## Pseudomonas putida Elongation factor G 2 (fusB)

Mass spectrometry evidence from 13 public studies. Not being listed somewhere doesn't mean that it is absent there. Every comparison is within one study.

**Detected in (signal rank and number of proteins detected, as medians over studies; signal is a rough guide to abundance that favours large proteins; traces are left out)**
* cultured cells: no. 540 of 2000 (13 studies, middle half 400 to 740)

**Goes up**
* Pseudomonas putida KT2440 wild-type strain cultures | acetate vs glucose as carbon source | 3.6x (n=3)
* Pseudomonas putida KT2440 engineered strain 2595 | 24 h vs 8 h in deepwell plates | 2.1x (n=3)
* Pseudomonas putida KT2440 engineered strain 2595 | 48 h vs 8 h in deepwell plates | 2x (n=3)
* Pseudomonas putida KT2440 engineered strain 2595 | 24 h vs 8 h in tubes | 1.7x (n=3)
* Pseudomonas putida KT2440 engineered strain 2595 | 48 h vs 8 h in tubes | 2.5x (n=3)
* Pseudomonas putida KT2440 isoprenol-producing CRISPRi strains | CRISPRi of PP_0813, PP_0815, PP_1317 vs control strain | 3.3x (n=3)
* Pseudomonas putida KT2440 CRISPRi strains engineered for isoprenol production | CRISPRi PP_0368+PP_0751+PP_0812+PP_0815 vs control strain | 1.9x (n=3)
* Pseudomonas putida KT2440 CRISPRi strains engineered for isoprenol production | CRISPRi PP_0368+PP_0812+PP_0813+PP_0815 vs control strain | 3.2x (n=3)
* Pseudomonas putida KT2440 CRISPRi strains engineered for isoprenol production | CRISPRi PP_0812+PP_0813+PP_0814 vs control strain | 2.1x (n=3)
* Pseudomonas putida KT2440 CRISPRi strains engineered for isoprenol production | CRISPRi PP_0813+PP_0814+PP_0815 vs control strain | 2.6x (n=3)
* Pseudomonas putida KT2440 CRISPRi strains engineered for isoprenol production | CRISPRi PP_0814+PP_0815+PP_1506 vs control strain | 2.2x (n=3)

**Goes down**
* engineered Pseudomonas putida KT2440 strain grown in M9 minimal medium | L-malate added to D-alanine vs D-alanine alone | 2.6x (n=3)
* Pseudomonas putida KT2440 strain HGL0640 cultured in M9 glucose medium | isoprenol vs no isoprenol | 10x (n=3)
* Pseudomonas putida KT2440 CRISPRi strains engineered for isoprenol production | CRISPRi PP_0751+PP_1317 vs control strain | 3.3x (n=3)
* Pseudomonas putida KT2440 CRISPRi strains engineered for isoprenol production | CRISPRi PP_0751+PP_2136 vs control strain | 2.8x (n=3)